== pckG, Phosphoenolpyruvate carboxykinase in Acinetobacter baumannii ==

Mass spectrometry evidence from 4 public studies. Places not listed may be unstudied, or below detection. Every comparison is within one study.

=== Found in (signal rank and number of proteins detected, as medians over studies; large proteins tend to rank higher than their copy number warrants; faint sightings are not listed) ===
* cultured cells; no. 51 of 1800 (3 studies, 45 to 64)

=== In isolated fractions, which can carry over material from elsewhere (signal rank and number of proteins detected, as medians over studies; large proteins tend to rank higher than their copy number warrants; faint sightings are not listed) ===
* cultured cells, culture medium; no. 230 of 820 (1 study)

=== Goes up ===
* surA skp degP triple knockout vs wild type — membrane fractions of Acinetobacter baumannii AB5075 grown in LB — quantified only in triple knockout (n=3)